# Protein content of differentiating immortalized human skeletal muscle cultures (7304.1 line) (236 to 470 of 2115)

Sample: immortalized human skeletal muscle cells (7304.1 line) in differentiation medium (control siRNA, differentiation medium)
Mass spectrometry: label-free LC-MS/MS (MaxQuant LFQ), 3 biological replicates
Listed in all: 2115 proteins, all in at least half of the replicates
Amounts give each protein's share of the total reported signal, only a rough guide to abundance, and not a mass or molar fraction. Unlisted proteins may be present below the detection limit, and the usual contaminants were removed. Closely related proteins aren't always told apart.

| rank | gene | protein name | share (%) |
| --- | --- | --- | --- |
| 236 | PTMA | Prothymosin alpha | 0.06 |
| 237 | AKR1B1 | Aldo-keto reductase family 1 member B1 | 0.059 |
| 238 | CAP2 | Adenylyl cyclase-associated protein 2 | 0.059 |
| 239 | COPB1 | Coatomer subunit beta | 0.059 |
| 240 | S100A11 | Protein S100-A11 | 0.059 |
| 241 | DDX39B | Spliceosome RNA helicase DDX39B | 0.059 |
| 242 | ARPC2 | Actin-related protein 2/3 complex subunit 2 | 0.059 |
| 243 | PSMD2 | 26S proteasome non-ATPase regulatory subunit 2 | 0.059 |
| 244 | MAPRE1 | Microtubule-associated protein RP/EB family member 1 | 0.059 |
| 245 | CAPZB | F-actin-capping protein subunit beta | 0.058 |
| 246 | RAB1A | Ras-related protein Rab-1A | 0.058 |
| 247 | RPS2 | Small ribosomal subunit protein uS5 | 0.058 |
| 248 | PSAT1 | Phosphoserine aminotransferase | 0.058 |
| 249 | TXNDC5 | Thioredoxin domain-containing protein 5 | 0.058 |
| 250 | TRIM72 | Tripartite motif-containing protein 72 | 0.058 |
| 251 | PLOD2 | Procollagen-lysine,2-oxoglutarate 5-dioxygenase 2 | 0.058 |
| 252 | HINT1 | Adenosine 5'-monophosphoramidase HINT1 | 0.057 |
| 253 | SH3BGRL3 | SH3 domain-binding glutamic acid-rich-like protein 3 | 0.057 |
| 254 | DDX17 | Probable ATP-dependent RNA helicase DDX17 | 0.056 |
| 255 | NPM1 | Nucleophosmin | 0.056 |
| 256 | HNRNPM | Heterogeneous nuclear ribonucleoprotein M | 0.056 |
| 257 | RPLP2 | Large ribosomal subunit protein P2 | 0.054 |
| 258 | SEC31A | Protein transport protein Sec31A | 0.054 |
| 259 | TPT1 | Translationally-controlled tumor protein | 0.054 |
| 260 | HNRNPA1/HNRNPA1L2 | Heterogeneous nuclear ribonucleoprotein A1 | 0.054 |
| 261 | PRDX4 | Peroxiredoxin-4 | 0.054 |
| 262 | SEC23A | Protein transport protein Sec23A | 0.053 |
| 263 | HDLBP | Vigilin | 0.053 |
| 264 | YBX1 | Y-box-binding protein 1 | 0.053 |
| 265 | RPS13 | Small ribosomal subunit protein uS15 | 0.053 |
| 266 | ACO2 | Aconitate hydratase, mitochondrial | 0.053 |
| 267 | HADHA | Trifunctional enzyme subunit alpha, mitochondrial | 0.053 |
| 268 | UBE2N/UBE2NL | Ubiquitin-conjugating enzyme E2 N | 0.052 |
| 269 | ATIC | Bifunctional purine biosynthesis protein ATIC | 0.052 |
| 270 | S100A4 | Protein S100-A4 | 0.052 |
| 271 | PSMA6 | Proteasome subunit alpha type-6 | 0.051 |
| 272 | RPL23A | Large ribosomal subunit protein uL23 | 0.051 |
| 273 | ARCN1 | Coatomer subunit delta | 0.051 |
| 274 | IPO5 | Importin-5 | 0.05 |
| 275 | ERO1A | ERO1-like protein alpha | 0.05 |
| 276 | PSMD3 | 26S proteasome non-ATPase regulatory subunit 3 | 0.05 |
| 277 | PSMA7 | Proteasome subunit alpha type-7 | 0.05 |
| 278 | UGGT1 | UDP-glucose:glycoprotein glucosyltransferase 1 | 0.05 |
| 279 | NIBAN2 | Protein Niban 2 | 0.05 |
| 280 | SOD2 | Superoxide dismutase [Mn], mitochondrial | 0.05 |
| 281 | PREP | Prolyl endopeptidase | 0.049 |
| 282 | ARF1/ARF3 | ADP-ribosylation factor 1 | 0.049 |
| 283 | RPS7 | Small ribosomal subunit protein eS7 | 0.049 |
| 284 | RARS1 | Arginine--tRNA ligase, cytoplasmic | 0.049 |
| 285 | RDX | Radixin | 0.049 |
| 286 | SERBP1 | SERPINE1 mRNA-binding protein 1 | 0.048 |
| 287 | SND1 | Staphylococcal nuclease domain-containing protein 1 | 0.048 |
| 288 | PDLIM3 | PDZ and LIM domain protein 3 | 0.048 |
| 289 | HDGF | Hepatoma-derived growth factor | 0.048 |
| 290 | LRP1 | Prolow-density lipoprotein receptor-related protein 1 | 0.048 |
| 291 | LARS1 | Leucine--tRNA ligase, cytoplasmic | 0.048 |
| 292 | DARS1 | Aspartate--tRNA ligase, cytoplasmic | 0.047 |
| 293 | ARPC4 | Actin-related protein 2/3 complex subunit 4 | 0.047 |
| 294 | YWHAH | 14-3-3 protein eta | 0.047 |
| 295 | MAT2A | S-adenosylmethionine synthase isoform type-2 | 0.047 |
| 296 | FKBP1A | Peptidyl-prolyl cis-trans isomerase FKBP1A | 0.047 |
| 297 | RPS16 | Small ribosomal subunit protein uS9 | 0.047 |
| 298 | RANBP1 | Ran-specific GTPase-activating protein | 0.047 |
| 299 | SRSF3 | Serine/arginine-rich splicing factor 3 | 0.046 |
| 300 | VDAC1 | Non-selective voltage-gated ion channel VDAC1 | 0.046 |
| 301 | EIF3C/EIF3CL | Eukaryotic translation initiation factor 3 subunit C | 0.046 |
| 302 | HNRNPA2B1 | Heterogeneous nuclear ribonucleoproteins A2/B1 | 0.046 |
| 303 | PSMC6 | 26S proteasome regulatory subunit 10B | 0.045 |
| 304 | MYL4 | Myosin light chain 4 | 0.045 |
| 305 | PAICS | Bifunctional phosphoribosylaminoimidazole carboxylase/phosphoribosylaminoimidazole succinocarboxamide synthetase | 0.045 |
| 306 | NACA | Nascent polypeptide-associated complex subunit alpha, muscle-specific form | 0.045 |
| 307 | PYGB | Glycogen phosphorylase, brain form | 0.045 |
| 308 | RPL18 | Large ribosomal subunit protein eL18 | 0.045 |
| 309 | EIF3B | Eukaryotic translation initiation factor 3 subunit B | 0.045 |
| 310 | HMGB2 | High mobility group protein B2 | 0.044 |
| 311 | BIN1 | Myc box-dependent-interacting protein 1 | 0.044 |
| 312 | ATP2B1 | Plasma membrane calcium-transporting ATPase 1 | 0.044 |
| 313 | AP2B1 | AP-2 complex subunit beta | 0.044 |
| 314 | MYL12A/MYL12B | Myosin regulatory light chain 12A | 0.044 |
| 315 | IARS1 | Isoleucine--tRNA ligase, cytoplasmic | 0.044 |
| 316 | ALDH1B1 | Aldehyde dehydrogenase X, mitochondrial | 0.044 |
| 317 | XPO1 | Exportin-1 | 0.044 |
| 318 | RPL26/RPL26L1 | Large ribosomal subunit protein uL24 | 0.044 |
| 319 | AARS1 | Alanine--tRNA ligase, cytoplasmic | 0.044 |
| 320 | PCBP2 | Poly(rC)-binding protein 2 | 0.043 |
| 321 | COPG1 | Coatomer subunit gamma-1 | 0.043 |
| 322 | RPL3 | Large ribosomal subunit protein uL3 | 0.043 |
| 323 | PSME1 | Proteasome activator complex subunit 1 | 0.043 |
| 324 | RPL35 | Large ribosomal subunit protein uL29 | 0.043 |
| 325 | DCTN2 | Dynactin subunit 2 | 0.043 |
| 326 | COPB2 | Coatomer subunit beta' | 0.043 |
| 327 | APEX1 | DNA repair nuclease/redox regulator APEX1 | 0.043 |
| 328 | PLS3 | Plastin-3 | 0.042 |
| 329 | TPM1 | Tropomyosin alpha-1 chain | 0.042 |
| 330 | PSMA1 | Proteasome subunit alpha type-1 | 0.042 |
| 331 | EIF3L | Eukaryotic translation initiation factor 3 subunit L | 0.042 |
| 332 | RAD23B | UV excision repair protein RAD23 homolog B | 0.041 |
| 333 | PSME2 | Proteasome activator complex subunit 2 | 0.041 |
| 334 | HSD17B4 | Peroxisomal multifunctional enzyme type 2 | 0.041 |
| 335 | GSTO1 | Glutathione S-transferase omega-1 | 0.041 |
| 336 | RNH1 | Ribonuclease inhibitor | 0.041 |
| 337 | PABPC1 | Polyadenylate-binding protein 1 | 0.041 |
| 338 | ACADVL | Very long-chain specific acyl-CoA dehydrogenase, mitochondrial | 0.04 |
| 339 | HYOU1 | Hypoxia up-regulated protein 1 | 0.04 |
| 340 | PRMT1 | Protein arginine N-methyltransferase 1 | 0.04 |
| 341 | ESD | S-formylglutathione hydrolase | 0.04 |
| 342 | PSMB5 | Proteasome subunit beta type-5 | 0.04 |
| 343 | APMAP | Adipocyte plasma membrane-associated protein | 0.04 |
| 344 | CSRP2 | Cysteine and glycine-rich protein 2 | 0.04 |
| 345 | VARS1 | Valine--tRNA ligase | 0.039 |
| 346 | NONO | Non-POU domain-containing octamer-binding protein | 0.039 |
| 347 | RPL21 | Large ribosomal subunit protein eL21 | 0.039 |
| 348 | NAMPT | Nicotinamide phosphoribosyltransferase | 0.039 |
| 349 | CYCS | Cytochrome c | 0.039 |
| 350 | TPM3 | Tropomyosin alpha-3 chain | 0.038 |
| 351 | ALDH18A1 | Delta-1-pyrroline-5-carboxylate synthase | 0.038 |
| 352 | SLC25A3 | Solute carrier family 25 member 3 | 0.038 |
| 353 | USO1 | General vesicular transport factor p115 | 0.038 |
| 354 | RPS14 | Small ribosomal subunit protein uS11 | 0.038 |
| 355 | FKBP3 | Peptidyl-prolyl cis-trans isomerase FKBP3 | 0.038 |
| 356 | GCN1 | Stalled ribosome sensor GCN1 | 0.038 |
| 357 | YARS1 | Tyrosine--tRNA ligase, cytoplasmic | 0.038 |
| 358 | STRAP | Serine-threonine kinase receptor-associated protein | 0.037 |
| 359 | RPS19 | Small ribosomal subunit protein eS19 | 0.037 |
| 360 | SLC3A2 | Amino acid transporter heavy chain SLC3A2 | 0.037 |
| 361 | UGDH | UDP-glucose 6-dehydrogenase | 0.036 |
| 362 | PDCD6IP | Programmed cell death 6-interacting protein | 0.036 |
| 363 | RPL22 | Large ribosomal subunit protein eL22 | 0.036 |
| 364 | PLEC | Plectin | 0.036 |
| 365 | PSMC2 | 26S proteasome regulatory subunit 7 | 0.036 |
| 366 | PSMD13 | 26S proteasome non-ATPase regulatory subunit 13 | 0.036 |
| 367 | TNNT2 | Troponin T, cardiac muscle | 0.035 |
| 368 | ECHS1 | Enoyl-CoA hydratase, mitochondrial | 0.035 |
| 369 | ILF2 | Interleukin enhancer-binding factor 2 | 0.035 |
| 370 | NARS1 | Asparagine--tRNA ligase, cytoplasmic | 0.035 |
| 371 | JPT1 | Jupiter microtubule associated homolog 1 | 0.035 |
| 372 | UBE2V1 | Ubiquitin-conjugating enzyme E2 variant 1 | 0.035 |
| 373 | CNN2 | Calponin-2 | 0.035 |
| 374 | GLO1 | Lactoylglutathione lyase | 0.035 |
| 375 | ABCE1 | ATP-binding cassette sub-family E member 1 | 0.035 |
| 376 | RECQL | ATP-dependent DNA helicase Q1 | 0.035 |
| 377 | RPS10 | Small ribosomal subunit protein eS10 | 0.035 |
| 378 | RPL11 | Large ribosomal subunit protein uL5 | 0.035 |
| 379 | RPL8 | Large ribosomal subunit protein uL2 | 0.035 |
| 380 | RPS6 | Small ribosomal subunit protein eS6 | 0.035 |
| 381 | RPL27A | Large ribosomal subunit protein uL15 | 0.035 |
| 382 | RAB6A | Ras-related protein Rab-6A | 0.035 |
| 383 | NME1 | Nucleoside diphosphate kinase A | 0.035 |
| 384 | PSMA3 | Proteasome subunit alpha type-3 | 0.034 |
| 385 | PSMA4 | Proteasome subunit alpha type-4 | 0.034 |
| 386 | EIF2S3/EIF2S3B | Eukaryotic translation initiation factor 2 subunit 3 | 0.034 |
| 387 | ALDH7A1 | Alpha-aminoadipic semialdehyde dehydrogenase | 0.034 |
| 388 | PSMD7 | 26S proteasome non-ATPase regulatory subunit 7 | 0.034 |
| 389 | ARPC1A | Actin-related protein 2/3 complex subunit 1A | 0.034 |
| 390 | SPTAN1 | Spectrin alpha chain, non-erythrocytic 1 | 0.034 |
| 391 | ADH5 | Alcohol dehydrogenase class-3 | 0.034 |
| 392 | CDV3 | Protein CDV3 homolog | 0.034 |
| 393 | ATP2A2 | Sarcoplasmic/endoplasmic reticulum calcium ATPase 2 | 0.034 |
| 394 | KTN1 | Kinectin | 0.034 |
| 395 | SEC22B | Vesicle-trafficking protein SEC22b | 0.033 |
| 396 | RPL15 | Large ribosomal subunit protein eL15 | 0.033 |
| 397 | ILF3 | Interleukin enhancer-binding factor 3 | 0.033 |
| 398 | DHX15 | ATP-dependent RNA helicase DHX15 | 0.033 |
| 399 | DDB1 | DNA damage-binding protein 1 | 0.033 |
| 400 | DDOST | Dolichyl-diphosphooligosaccharide--protein glycosyltransferase 48 kDa subunit | 0.033 |
| 401 | RAC1/RAC2/RAC3 | Ras-related C3 botulinum toxin substrate 1 | 0.033 |
| 402 | RPL18A | Large ribosomal subunit protein eL20 | 0.033 |
| 403 | RPL28 | Large ribosomal subunit protein eL28 | 0.033 |
| 404 | ILK | Scaffold protein ILK | 0.033 |
| 405 | PDLIM7 | PDZ and LIM domain protein 7 | 0.033 |
| 406 | CAPN2 | Calpain-2 catalytic subunit | 0.033 |
| 407 | PSMC5 | 26S proteasome regulatory subunit 8 | 0.033 |
| 408 | PRDX5 | Peroxiredoxin-5, mitochondrial | 0.033 |
| 409 | RPS20 | Small ribosomal subunit protein uS10 | 0.033 |
| 410 | RPN2 | Dolichyl-diphosphooligosaccharide--protein glycosyltransferase subunit 2 | 0.033 |
| 411 | LMAN1 | Protein ERGIC-53 | 0.032 |
| 412 | EIF4G1 | Eukaryotic translation initiation factor 4 gamma 1 | 0.032 |
| 413 | BZW1 | eIF5-mimic protein 2 | 0.032 |
| 414 | EIF3I | Eukaryotic translation initiation factor 3 subunit I | 0.032 |
| 415 | TNKS1BP1 | 182 kDa tankyrase-1-binding protein | 0.032 |
| 416 | EIF4H | Eukaryotic translation initiation factor 4H | 0.032 |
| 417 | PSMB6 | Proteasome subunit beta type-6 | 0.032 |
| 418 | CAV1 | Caveolin-1 | 0.032 |
| 419 | RPL17 | Large ribosomal subunit protein uL22 | 0.032 |
| 420 | FUBP1 | Far upstream element-binding protein 1 | 0.032 |
| 421 | PDLIM4 | PDZ and LIM domain protein 4 | 0.031 |
| 422 | ST13/ST13P4/ST13P5 | Hsc70-interacting protein | 0.031 |
| 423 | ATP5PO | ATP synthase peripheral stalk subunit OSCP, mitochondrial | 0.031 |
| 424 | HNRNPH1 | Heterogeneous nuclear ribonucleoprotein H | 0.031 |
| 425 | PSMA5 | Proteasome subunit alpha type-5 | 0.031 |
| 426 | ACAA2 | 3-ketoacyl-CoA thiolase, mitochondrial | 0.031 |
| 427 | MYO1B | Unconventional myosin-Ib | 0.031 |
| 428 | PRKAR2A | cAMP-dependent protein kinase type II-alpha regulatory subunit | 0.031 |
| 429 | WARS1 | Tryptophan--tRNA ligase, cytoplasmic | 0.03 |
| 430 | EHD1 | EH domain-containing protein 1 | 0.03 |
| 431 | PEA15 | Astrocytic phosphoprotein PEA-15 | 0.03 |
| 432 | PCNA | Proliferating cell nuclear antigen | 0.03 |
| 433 | RPL19 | Large ribosomal subunit protein eL19 | 0.03 |
| 434 | CRIP2 | Cysteine-rich protein 2 | 0.03 |
| 435 | HSP90AB2P | Putative heat shock protein HSP 90-beta 2 | 0.03 |
| 436 | H1-5 | Histone H1.5 | 0.03 |
| 437 | EIF4G2 | Eukaryotic translation initiation factor 4 gamma 2 | 0.03 |
| 438 | BCAP31 | B-cell receptor-associated protein 31 | 0.03 |
| 439 | CCAR2 | Cell cycle and apoptosis regulator protein 2 | 0.03 |
| 440 | MICAL1 | [F-actin]-monooxygenase MICAL1 | 0.03 |
| 441 | FKBP10 | Peptidyl-prolyl cis-trans isomerase FKBP10 | 0.03 |
| 442 | PSMA2 | Proteasome subunit alpha type-2 | 0.03 |
| 443 | CACYBP | Calcyclin-binding protein | 0.029 |
| 444 | RPS23 | Small ribosomal subunit protein uS12 | 0.029 |
| 445 | CDKN2A | Cyclin-dependent kinase inhibitor 2A | 0.029 |
| 446 | CNN3 | Calponin-3 | 0.029 |
| 447 | SARS1 | Serine--tRNA ligase, cytoplasmic | 0.029 |
| 448 | RPL38 | Large ribosomal subunit protein eL38 | 0.029 |
| 449 | HSD17B10 | 3-hydroxyacyl-CoA dehydrogenase type-2 | 0.029 |
| 450 | CTTN | Src substrate cortactin | 0.029 |
| 451 | CDC42 | Cell division control protein 42 homolog | 0.029 |
| 452 | VPS35 | Vacuolar protein sorting-associated protein 35 | 0.029 |
| 453 | PSMC4 | 26S proteasome regulatory subunit 6B | 0.029 |
| 454 | OLA1 | Obg-like ATPase 1 | 0.029 |
| 455 | CKB | Creatine kinase B-type | 0.029 |
| 456 | RPL14 | Large ribosomal subunit protein eL14 | 0.029 |
| 457 | RUVBL2 | RuvB-like 2 | 0.028 |
| 458 | ERP29 | Endoplasmic reticulum resident protein 29 | 0.028 |
| 459 | PSMD1 | 26S proteasome non-ATPase regulatory subunit 1 | 0.028 |
| 460 | CAPNS1 | Calpain small subunit 1 | 0.028 |
| 461 | ATP1A1 | Sodium/potassium-transporting ATPase subunit alpha-1 | 0.028 |
| 462 | RPS25 | Small ribosomal subunit protein eS25 | 0.028 |
| 463 | NASP | Nuclear autoantigenic sperm protein | 0.028 |
| 464 | EIF2S1 | Eukaryotic translation initiation factor 2 subunit 1 | 0.028 |
| 465 | PSMB1 | Proteasome subunit beta type-1 | 0.028 |
| 466 | SERPINB6 | Serpin B6 | 0.028 |
| 467 | FH | Fumarate hydratase, mitochondrial | 0.028 |
| 468 | MATR3 | Matrin-3 | 0.028 |
| 469 | SYNCRIP | Heterogeneous nuclear ribonucleoprotein Q | 0.028 |
| 470 | RAP1GDS1 | Rap1 GTPase-GDP dissociation stimulator 1 | 0.028 |